PSMD11, PCI domain-containing protein in Cavia porcellus [H0VFF3]

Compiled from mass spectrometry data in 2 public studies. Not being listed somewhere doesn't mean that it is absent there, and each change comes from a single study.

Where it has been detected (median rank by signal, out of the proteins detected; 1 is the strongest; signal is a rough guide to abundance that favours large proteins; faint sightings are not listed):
choroid	#700 of 6700 (1 study)
sclera	#710 of 6100 (1 study)
retina	#740 of 6600 (1 study)

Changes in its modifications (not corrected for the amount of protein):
S14 phosphorylation (XP_023420771.1): aortic constriction plus isoproterenol heart failure vs sham control — left ventricle free wall of guinea pig hearts — 1.6x higher (n=4)